Arabidopsis thaliana Non-specific lipid-transfer protein 1 (LTP1) [Q42589]

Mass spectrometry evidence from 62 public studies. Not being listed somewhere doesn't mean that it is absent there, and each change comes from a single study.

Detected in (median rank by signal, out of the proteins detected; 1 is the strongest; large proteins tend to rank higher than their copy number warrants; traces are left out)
- leaf trichomes [rank 74 of 940 (1 study)]
- seedling [rank 170 of 3800 (17 studies, middle half 110 to 240)]
- seedling (Arabidopsis thaliana with Actinacidiphila cocklensis) [rank 150 of 2400 (1 study)]
- seedling (Arabidopsis thaliana with Actinacidiphila bryophytorum) [rank 160 of 2400 (1 study)]
- shoot [rank 300 of 4400 (5 studies, 100 to 520)]
- leaf [rank 240 of 2700 (12 studies, middle half 97 to 590)]
- rosette [rank 580 of 3100 (4 studies, 470 to 860)]
- whole plant [rank 830 of 4600 (5 studies, 100 to 1400)]
- leaf epidermis [rank 840 of 3700 (1 study)]
- cultured cells [rank 990 of 4700 (2 studies, 120 to 1900)]
- embryo [rank 640 of 1900 (1 study)]
- leaf epidermis (Arabidopsis thaliana with Fusarium graminearum) [rank 920 of 3600 (1 study)]
- dry seed [rank 1200 of 2800 (1 study)]
- phyllosphere (Methylobacterium extorquens with Arabidopsis thaliana) [rank 1000 of 2200 (1 study)]
- mature pollen [rank 1700 of 3700 (1 study)]
- seed [rank 3000 of 7800 (1 study)]

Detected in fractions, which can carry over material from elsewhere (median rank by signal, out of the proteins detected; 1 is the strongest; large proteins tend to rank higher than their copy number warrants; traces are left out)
- rosette, apoplast [rank 1 of 820 (1 study)]
- leaf apoplast, apoplastic fluid (Arabidopsis thaliana with Albugo laibachii) [rank 14 of 2000 (1 study)]
- leaf apoplast, apoplastic fluid (Arabidopsis thaliana with Albugo candida) [rank 16 of 2000 (1 study)]
- leaf apoplast, apoplastic fluid [rank 33 of 1400 (2 studies, 8 to 58)]
- seed, polysomes [rank 390 of 6400 (1 study)]
- chloroplasts [rank 340 of 3700 (1 study)]
- seedling-fungus co-culture, culture medium (Arabidopsis thaliana with Trichoderma harzianum) [rank 150 of 560 (1 study)]
- leaf, membranes [rank 370 of 2600 (1 study)]
- seed, monosomes [rank 720 of 5900 (1 study)]
- hypocotyl, cytosol [rank 490 of 1700 (1 study)]

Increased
- dry seeds of Arabidopsis thaliana; YFP-AFP2 overexpression vs dwa1 dwa2 double mutant, both in dwa1 dwa2 background: 23× (n=3)
- roots of 21-day-old Arabidopsis thaliana Col-0 seedlings; 150 mM NaCl (24 h) vs control medium: 2.3× (n=3)
- seeds of Arabidopsis thaliana Col-0; 72 h vs 48 h after imbibition: 5.6× (n=3)
- 3-day-old Arabidopsis thaliana seedlings; bpg2 mutant with heterozygous uS10c deletion vs wild type: 1.6× (n=3)
- 6-day-old Arabidopsis thaliana Col-0 seedlings; lincomycin vs untreated, in Col-0: 1.7× (n=3)

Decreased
- leaves of hydroponically grown Arabidopsis thaliana plants carrying dexamethasone-inducible HvCKX2 (DEX:CKX); cold (5 °C, 7 days) at low light vs 20 °C at standard light, both with dexamethasone: 2.9×
- leaves of 28-day-old Arabidopsis thaliana plants; pNHP1 line vs wild type: 1.6× (n=3)
- seeds of Arabidopsis thaliana accession Cvi-0; imbibed (48 h) vs after-ripened seeds, monosomal fraction: 3.4× (n=3)
- axenic Arabidopsis thaliana seedlings grown in vitro for 24 days; Actinacidiphila cocklensis inoculation vs mock inoculation, in chs5 mutant: 2.3× (n=3)
- Arabidopsis thaliana Col-0 plants; nitrogen starvation vs control with nitrogen: 1.5× (n=4)
- Arabidopsis thaliana plants; carbon starvation vs control with carbon, in atg5 knockout: 1.9× (n=4)
- Arabidopsis thaliana plants; nitrogen starvation vs control with nitrogen, in atg7 knockout: 1.9× (n=4)
- Arabidopsis thaliana plants; carbon starvation vs control with carbon, in atg8 nine-gene mutant: 1.6× (n=4)
- Arabidopsis thaliana plants; nitrogen starvation vs control with nitrogen, in atg8 nine-gene mutant: 1.5× (n=4)

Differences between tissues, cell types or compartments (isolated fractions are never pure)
- Arabidopsis thaliana; purified trichomes vs trichome-depleted leaf: quantified only in Purified trichomes (n=4)